Protein composition of polysomes from human Huh7 cells 24 h after dengue virus infection (1 to 145 of 875)

Polysomes were isolated from human Huh7 hepatoma cells 24 hours after infection with dengue virus, and their proteins identified by mass spectrometry. Dengue, like Zika, is a flavivirus whose RNA genome is translated at the endoplasmic reticulum into a single polyprotein.

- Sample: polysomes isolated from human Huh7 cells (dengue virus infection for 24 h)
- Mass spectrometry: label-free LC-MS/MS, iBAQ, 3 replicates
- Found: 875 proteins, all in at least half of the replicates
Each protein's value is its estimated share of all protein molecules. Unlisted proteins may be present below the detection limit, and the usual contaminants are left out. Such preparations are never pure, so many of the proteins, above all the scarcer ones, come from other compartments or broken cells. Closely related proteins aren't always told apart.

| Rank | Gene | Protein name | Amount (ppm) | Seen in | Known location |
| --- | --- | --- | --- | --- | --- |
| 1 | NPM1 | Nucleophosmin | 34000 | 3/3 | nucleus and nucleolus |
| 2 | RPS14 | Small ribosomal subunit protein uS11 | 30000 | 3/3 | cytoplasm and nucleus |
| 3 | RPL13 | Large ribosomal subunit protein eL13 | 30000 | 3/3 | cytoplasm |
| 4 | RPL29 | Large ribosomal subunit protein eL29 | 29000 | 3/3 | cytoplasm |
| 5 | RPL7 | Large ribosomal subunit protein uL30 | 29000 | 3/3 | cytoplasm |
| 6 | RPLP2 | Large ribosomal subunit protein P2 | 26000 | 3/3 |  |
| 7 | RPL30 | Large ribosomal subunit protein eL30 | 25000 | 3/3 | cytoplasm |
| 8 | RPS8 | Small ribosomal subunit protein eS8 | 21000 | 3/3 | cytoplasm and membrane |
| 9 | RPL23A | Large ribosomal subunit protein uL23 | 20000 | 3/3 | cytoplasm and nucleus |
| 10 | RPL7A | Large ribosomal subunit protein eL8 | 19000 | 3/3 | cytoplasm |
| 11 | RPL19 | Large ribosomal subunit protein eL19 | 19000 | 3/3 | cytoplasm |
| 12 | RPS27 | Small ribosomal subunit protein eS27 | 18000 | 3/3 | cytoplasm and nucleus |
| 13 | RPL36AL | Ribosomal protein eL42-like | 17000 | 3/3 | cytoplasm |
| 14 | RPSA | Small ribosomal subunit protein uS2 | 16000 | 3/3 | cell membrane and cytoplasm |
| 15 | RPS11 | Small ribosomal subunit protein uS17 | 16000 | 3/3 | cytoplasm and nucleus |
| 16 | RPS29 | Small ribosomal subunit protein uS14 | 16000 | 3/3 | cytoplasm and cytosol |
| 17 | RPS23 | Small ribosomal subunit protein uS12 | 15000 | 3/3 | cytoplasm and cytosol |
| 18 | RPL38 | Large ribosomal subunit protein eL38 | 14000 | 3/3 | cytoplasm |
| 19 | RPL15 | Large ribosomal subunit protein eL15 | 14000 | 3/3 | cytoplasm |
| 20 | RPL32 | Large ribosomal subunit protein eL32 | 14000 | 3/3 | cytoplasm |
| 21 | RPL27 | Large ribosomal subunit protein eL27 | 13000 | 3/3 | cytoplasm and cytosol |
| 22 | RPS26/RPS26P11 | Small ribosomal subunit protein eS26 | 13000 | 3/3 | cytoplasm and cytosol |
| 23 | RPL11 | Large ribosomal subunit protein uL5 | 13000 | 3/3 | nucleus and nucleolus |
| 24 | RPL22 | Large ribosomal subunit protein eL22 | 13000 | 3/3 | cytoplasm |
| 25 | RPL5 | Large ribosomal subunit protein uL18 | 13000 | 3/3 | cytoplasm and nucleus |
| 26 | RPS18 | Small ribosomal subunit protein uS13 | 12000 | 3/3 | cytoplasm |
| 27 | RPL28 | Large ribosomal subunit protein eL28 | 12000 | 3/3 | cytoplasm |
| 28 | RPS12 | Small ribosomal subunit protein eS12 | 12000 | 3/3 | cytoplasm and nucleus |
| 29 | RPL3 | Large ribosomal subunit protein uL3 | 11000 | 3/3 | nucleus and nucleolus |
| 30 | RPL18A | Large ribosomal subunit protein eL20 | 11000 | 3/3 | cytoplasm |
| 31 | RPL35 | Large ribosomal subunit protein uL29 | 11000 | 3/3 | cytoplasm |
| 32 | RPL36 | Large ribosomal subunit protein eL36 | 11000 | 3/3 | cytoplasm and cytosol |
| 33 | RPS25 | Small ribosomal subunit protein eS25 | 11000 | 3/3 | cytoplasm |
| 34 | RPL14 | Large ribosomal subunit protein eL14 | 11000 | 3/3 | cytoplasm |
| 35 | RPL17 | Large ribosomal subunit protein uL22 | 11000 | 3/3 | cytoplasm |
| 36 | RPS27A | Ubiquitin-ribosomal protein eS31 fusion protein | 10000 | 3/3 | cytoplasm and nucleus |
| 37 | RPL8 | Large ribosomal subunit protein uL2 | 10000 | 3/3 | cytoplasm |
| 38 | RPL21 | Large ribosomal subunit protein eL21 | 10000 | 3/3 | cytoplasm and cytosol |
| 39 | RPL37A | Large ribosomal subunit protein eL43 | 9600 | 3/3 | cytoplasm |
| 40 | RPL26 | Large ribosomal subunit protein uL24 | 9400 | 3/3 | cytoplasm |
| 41 | RPL10A | Large ribosomal subunit protein uL1 | 8900 | 3/3 | cytoplasm |
| 42 | RPS17 | Small ribosomal subunit protein eS17 | 8800 | 3/3 | cytoplasm and nucleus |
| 43 | RPL18 | Large ribosomal subunit protein eL18 | 8600 | 3/3 | cytoplasm and cytosol |
| 44 | RPS3A | Small ribosomal subunit protein eS1 | 8600 | 3/3 | cytoplasm and nucleus |
| 45 | RPS7 | Small ribosomal subunit protein eS7 | 8400 | 3/3 | cytoplasm and cytoskeleton |
| 46 | RPL13A | Large ribosomal subunit protein uL13 | 8300 | 3/3 | cytoplasm |
| 47 | RPL10 | Large ribosomal subunit protein uL16 | 8100 | 3/3 | cytoplasm |
| 48 | RPL27A | Large ribosomal subunit protein uL15 | 7800 | 3/3 | cytoplasm |
| 49 | RPL23 | Large ribosomal subunit protein uL14 | 7600 | 3/3 | cytoplasm |
| 50 | RPL6 | Large ribosomal subunit protein eL6 | 7600 | 3/3 | cytoplasm and cytosol |
| 51 | RPS3 | Small ribosomal subunit protein uS3 | 7300 | 3/3 | cytoplasm and nucleus |
| 52 | RPS28 | Small ribosomal subunit protein eS28 | 7200 | 3/3 | cytoplasm and cytosol |
| 53 | RPS6 | Small ribosomal subunit protein eS6 | 7100 | 3/3 | cytoplasm and nucleus |
| 54 | RPS24 | Small ribosomal subunit protein eS24 | 7000 | 3/3 | cytoplasm and nucleus |
| 55 | RPS20 | Small ribosomal subunit protein uS10 | 6900 | 3/3 | cytoplasm |
| 56 | RPL34 | Large ribosomal subunit protein eL34 | 6700 | 3/3 | cytoplasm and cytosol |
| 57 | RPS9 | Small ribosomal subunit protein uS4 | 6600 | 3/3 | cytoplasm and nucleus |
| 58 | RACK1 | Small ribosomal subunit protein RACK1 | 6500 | 3/3 | cell membrane and cytoplasm |
| 59 | RPS21 | Small ribosomal subunit protein eS21 | 6400 | 3/3 | cytoplasm and cytosol |
| 60 | RPS19 | Small ribosomal subunit protein eS19 | 6200 | 3/3 | cytoplasm and nucleus |
| 61 | YPEL5 | Protein yippee-like 5 | 6100 | 3/3 | nucleus and cytoplasm |
| 62 | YBX1 | Y-box-binding protein 1 | 5900 | 3/3 | cytoplasm and nucleus |
| 63 | NCL | Nucleolin | 5700 | 3/3 | nucleus and nucleolus |
| 64 | RPLP0/RPLP0P6 | Large ribosomal subunit protein uL10 | 5700 | 3/3 | nucleus and cytoplasm |
| 65 | RRBP1 | Ribosome-binding protein 1 | 5600 | 3/3 | endoplasmic reticulum |
| 66 | RPS16 | Small ribosomal subunit protein uS9 | 5400 | 3/3 | cytoplasm and nucleus |
| 67 | RPS2 | Small ribosomal subunit protein uS5 | 5200 | 3/3 | cytoplasm and nucleus |
| 68 | RPS5 | Small ribosomal subunit protein uS7 | 5000 | 3/3 | cytoplasm and nucleus |
| 69 | RPL9 | Large ribosomal subunit protein uL6 | 4700 | 3/3 | cytoplasm |
| 70 | RPS13 | Small ribosomal subunit protein uS15 | 4600 | 3/3 | cytoplasm and nucleus |
| 71 | FAU | Ubiquitin-like FUBI-ribosomal protein eS30 fusion protein | 4500 | 3/3 | cytoplasm and nucleus |
| 72 | RPS10 | Small ribosomal subunit protein eS10 | 4300 | 3/3 | cytoplasm and nucleus |
| 73 | RPL4 | Large ribosomal subunit protein uL4 | 4200 | 3/3 | cytoplasm |
| 74 | PABPC1 | Polyadenylate-binding protein 1 | 3700 | 3/3 | cytoplasm and stress granule |
| 75 | TPM4 | Tropomyosin alpha-4 chain | 3500 | 3/3 | cytoplasm and cytoskeleton |
| 76 | RPLP1 | Large ribosomal subunit protein P1 | 3500 | 3/3 |  |
| 77 | RPL35A | Large ribosomal subunit protein eL33 | 3300 | 3/3 | cytoplasm |
| 78 | RPL31 | Large ribosomal subunit protein eL31 | 3100 | 3/3 | cytoplasm |
| 79 | SERBP1 | SERPINE1 mRNA-binding protein 1 | 3000 | 3/3 | cytoplasm and nucleus |
| 80 | RPS15A | Small ribosomal subunit protein uS8 | 2900 | 3/3 | cytoplasm and nucleus |
| 81 | TUBA1C | Tubulin alpha-1C chain | 2400 | 3/3 | cytoplasm and cytoskeleton |
| 82 | TUBB4B | Tubulin beta-4B chain | 2400 | 3/3 | cytoplasm and cytoskeleton |
| 83 | RPL24 | Large ribosomal subunit protein eL24 | 2100 | 3/3 | cytoplasm |
| 84 | UBA52/UBC | Ubiquitin-ribosomal protein eL40 fusion protein | 2100 | 3/3 | cytoplasm and nucleus |
| 85 | RPS15 | Small ribosomal subunit protein uS19 | 1900 | 3/3 | cytoplasm |
| 86 | RPL12 | Large ribosomal subunit protein uL11 | 1900 | 3/3 | cytoplasm |
| 87 | PRKCB/KRT8 | Protein kinase C beta type | 1900 | 3/3 | cytoplasm and nucleus |
| 88 | H1-5 | Histone H1.5 | 1800 | 3/3 | nucleus and chromosome |
| 89 | DDX21 | Nucleolar RNA helicase 2 | 1700 | 3/3 | nucleus and nucleolus |
| 90 | IGF2BP1 | Insulin-like growth factor 2 mRNA-binding protein 1 | 1500 | 3/3 | nucleus and cytoplasm |
| 91 | HAT1 | Histone acetyltransferase type B catalytic subunit | 1500 | 3/3 | nucleus and mitochondrion |
| 92 | HSPA8 | Heat shock cognate 71 kDa protein | 1500 | 3/3 | cytoplasm and melanosome |
| 93 | VIM | Vimentin | 1400 | 3/3 | cytoplasm and cytoskeleton |
| 94 | ILF3 | Interleukin enhancer-binding factor 3 | 1400 | 3/3 | nucleus and nucleolus |
| 95 | RPL39P5/RPL39 | Putative ribosomal protein eL39-like 5 | 1400 | 2/3 |  |
| 96 | KCNJ2/PFN3 | Inward rectifier potassium channel 2 | 1300 | 3/3 | cell membrane and sarcolemma |
| 97 | RRAS2 | Ras-related protein R-Ras2 | 1100 | 3/3 | cell membrane and Golgi |
| 98 | MAGEB2 | Melanoma-associated antigen B2 | 1000 | 3/3 |  |
| 99 | H4C1 | Histone H4 | 980 | 3/3 | nucleus and chromosome |
| 100 | SPATS2L | SPATS2-like protein | 970 | 3/3 | cytoplasm and nucleus |
| 101 | LLPH | Protein LLP homolog | 920 | 3/3 | nucleus and nucleolus |
| 102 | MYL6 | Myosin light polypeptide 6 | 920 | 3/3 |  |
| 103 | PRPF19 | Pre-mRNA-processing factor 19 | 880 | 3/3 | nucleus and nucleoplasm |
| 104 | SRSF3 | Serine/arginine-rich splicing factor 3 | 870 | 3/3 | nucleus and cytoplasm |
| 105 | EEF1A1/EEF1A1P5 | Elongation factor 1-alpha 1 | 860 | 3/3 | cytoplasm and nucleus |
| 106 | ALYREF | THO complex subunit 4 | 820 | 3/3 | nucleus and cytoplasm |
| 107 | PABPC4 | Polyadenylate-binding protein 4 | 810 | 3/3 | cytoplasm |
| 108 | HNRNPM | Heterogeneous nuclear ribonucleoprotein M | 810 | 3/3 | nucleus and nucleolus |
| 109 | SYNCRIP | Heterogeneous nuclear ribonucleoprotein Q | 800 | 3/3 | cytoplasm and microsome |
| 110 | GYG1 | Glycogenin-1 | 780 | 3/3 | cytoplasm and nucleus |
| 111 | ACTBL2 | Beta-actin-like protein 2 | 730 | 3/3 | cytoplasm and cytoskeleton |
| 112 | MYL12A/MYL12B/MYL9 | Myosin regulatory light chain 12A | 710 | 3/3 |  |
| 113 | LIN28B | Protein lin-28 homolog B | 710 | 3/3 | nucleus and nucleolus |
| 114 | CHLSN | Protein cholesin | 690 | 3/3 | secreted |
| 115 | SNRPD3 | Small nuclear ribonucleoprotein Sm D3 | 670 | 3/3 | cytoplasm and cytosol |
| 116 | ILF2 | Interleukin enhancer-binding factor 2 | 640 | 3/3 | nucleus and nucleolus |
| 117 | NOP56 | Nucleolar protein 56 | 630 | 3/3 | nucleus and nucleolus |
| 118 | H2BC14/H2BC15/H2BC9/… | Histone H2B type 1-M | 620 | 3/3 | nucleus and chromosome |
| 119 | BRIX1 | Ribosome biogenesis protein BRX1 homolog | 610 | 3/3 | nucleus and nucleolus |
| 120 | RSL1D1 | Ribosomal L1 domain-containing protein 1 | 600 | 3/3 | nucleus and nucleolus |
| 121 | GAPDH | Glyceraldehyde-3-phosphate dehydrogenase | 590 | 3/3 | cytoplasm and cytosol |
| 122 | TUBA1B | Tubulin alpha-1B chain | 580 | 3/3 | cytoplasm and cytoskeleton |
| 123 | NOP2 | 28S rRNA (cytosine(4447)-C(5))-methyltransferase | 580 | 3/3 | nucleus and nucleolus |
| 124 | STAU1 | Double-stranded RNA-binding protein Staufen homolog 1 | 570 | 3/3 | cytoplasm and rough endoplasmic reticulum |
| 125 | MYH9 | Myosin-9 | 560 | 3/3 | cytoplasm and cytoskeleton |
| 126 | DDX5 | Probable ATP-dependent RNA helicase DDX5 | 530 | 3/3 | nucleus and nucleolus |
| 127 | HSPA5 | Endoplasmic reticulum chaperone BiP | 520 | 3/3 | endoplasmic reticulum and melanosome |
| 128 | BAG2 | BAG family molecular chaperone regulator 2 | 510 | 3/3 |  |
| 129 | CHMP4A | Charged multivesicular body protein 4a | 500 | 3/3 | cytoplasmic vesicle membrane and late endosome membrane |
| 130 | G3BP1 | Ras GTPase-activating protein-binding protein 1 | 490 | 3/3 | cytoplasm and cytosol |
| 131 | DHX9 | ATP-dependent RNA helicase A | 490 | 3/3 | nucleus and nucleoplasm |
| 132 | SLC25A3 | Solute carrier family 25 member 3 | 470 | 3/3 | mitochondrion |
| 133 | CAPRIN1 | Caprin-1 | 460 | 3/3 | cytoplasm and cytoplasmic ribonucleoprotein granule |
| 134 | L1RE1 | LINE-1 retrotransposable element ORF1 protein | 450 | 3/3 | nucleus and nucleolus |
| 135 | HNRNPA0 | Heterogeneous nuclear ribonucleoprotein A0 | 450 | 3/3 | nucleus |
| 136 | SNRPD1 | Small nuclear ribonucleoprotein Sm D1 | 450 | 3/3 | cytoplasm and cytosol |
| 137 | AKR1C1 | Aldo-keto reductase family 1 member C1 | 440 | 3/3 | cytoplasm and cytosol |
| 138 | EBNA1BP2 | Probable rRNA-processing protein EBP2 | 420 | 3/3 | nucleus and nucleolus |
| 139 | HNRNPC | Heterogeneous nuclear ribonucleoproteins C1/C2 | 410 | 3/3 | nucleus |
| 140 | ACTB | Actin beta | 400 | 3/3 |  |
| 141 | PRKDC | DNA-dependent protein kinase catalytic subunit | 400 | 3/3 | nucleus and nucleolus |
| 142 | TUBB2B | Tubulin beta-2B chain | 380 | 3/3 | cytoplasm and cytoskeleton |
| 143 | H1-0 | Histone H1.0 | 370 | 3/3 | nucleus and chromosome |
| 144 | TUBB | Tubulin beta chain | 370 | 3/3 | cytoplasm and cytoskeleton |
| 145 | F7 | Coagulation factor VII | 360 | 3/3 | secreted |

Ribosomal proteins of both subunits fill the top of the list, with nucleophosmin ranked first and linker histone H1.4 also high, both frequent co-sedimenting passengers in polysome fractions. The dengue polyprotein is not among the most abundant proteins at this early time point.